Title: Tc00.1047053506135.9, Heat shock 70 kDa protein, putative in Trypanosoma cruzi

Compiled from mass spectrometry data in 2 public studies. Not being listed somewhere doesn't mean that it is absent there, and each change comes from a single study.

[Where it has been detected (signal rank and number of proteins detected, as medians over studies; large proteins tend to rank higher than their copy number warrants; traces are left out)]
amastigotes	no. 74 of 4700 (1 study)
trypomastigotes	no. 74 of 3400 (1 study)
epimastigotes	no. 330 of 7500 (1 study)
cultured cells	no. 300 of 1900 (1 study)
cultured cells	no. 930 of 1900 (1 study)